ZMO0902 TonB-dependent receptor, Zymomonas mobilis

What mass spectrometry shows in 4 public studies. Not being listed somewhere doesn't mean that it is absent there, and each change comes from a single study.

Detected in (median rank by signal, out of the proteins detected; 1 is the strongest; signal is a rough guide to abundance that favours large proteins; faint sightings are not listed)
- cultured cells [rank 980 of 1600 (3 studies, 830 to 1000)]

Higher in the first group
- minimal vs rich medium, anaerobic, growth phase [Zymomonas mobilis ZM4 cells grown in minimal medium with glucose vs Zymomonas mobilis ZM4 cells grown in rich medium with glucose]: quantified only in MMG anaerobic growth (n=3)
- minimal vs rich medium, anaerobic, stationary phase [Zymomonas mobilis ZM4 cells grown in minimal medium with glucose vs Zymomonas mobilis ZM4 cells grown in rich medium with glucose]: quantified only in MMG anaerobic stationary (n=3)
- ammonium-limited shift to N2 fixation (1 h) vs ammonium-replete control at 1 h [anaerobic minimal-medium cultures of Zymomonas mobilis ZM4 grown on glucose]: 3.6x (n=2)
- 6 h vs first sample during ammonium-limited shift to N2 fixation [anaerobic minimal-medium cultures of Zymomonas mobilis ZM4 grown on glucose]: 3.9x (n=3)

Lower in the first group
- 25% hydrolysate vs minimal medium [Zymomonas mobilis ZM4 cultures grown anaerobically]: 6.9x (n=3)
- 50% hydrolysate vs minimal medium [Zymomonas mobilis ZM4 cultures grown anaerobically]: 15x (n=3)
- 100% hydrolysate vs minimal medium [Zymomonas mobilis ZM4 cultures grown anaerobically]: 10x (n=3)
- 0.6 M ethanol vs untreated minimal medium [Zymomonas mobilis ZM4 cultures grown anaerobically]: 1.8x (n=3); this study has 2 more such comparisons